Title: Streptococcus pneumoniae 4-hydroxy-tetrahydrodipicolinate reductase (dapB)

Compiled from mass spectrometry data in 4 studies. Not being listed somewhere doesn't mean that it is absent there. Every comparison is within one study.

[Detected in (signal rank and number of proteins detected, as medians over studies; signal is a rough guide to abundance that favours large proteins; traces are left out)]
- cultured cells: rank 430 of 1100 (4 studies, 270 to 570)

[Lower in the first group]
- RPMI with glucose vs serum, in cultures of Streptococcus pneumoniae strain 4559: 1.9× (n=6)
- RPMI with galactose vs serum, in cultures of Streptococcus pneumoniae strain 4559: 2× (n=6)